== Haloferax volcanii suhB2 probable inositol-1(or 4)-monophosphatase / fructose-1,6-bisphosphatase, archaeal-type ==

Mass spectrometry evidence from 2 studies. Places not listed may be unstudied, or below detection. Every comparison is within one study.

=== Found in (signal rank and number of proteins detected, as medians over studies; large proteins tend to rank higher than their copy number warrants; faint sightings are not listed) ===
• cultured cells [rank 320 of 2200 (1 study)]

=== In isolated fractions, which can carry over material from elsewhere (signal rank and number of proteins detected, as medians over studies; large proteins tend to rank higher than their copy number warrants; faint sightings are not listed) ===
• cultured cells, soluble fraction [rank 460 of 2200 (1 study)]
• cultured cells, membranes [rank 640 of 2200 (1 study)]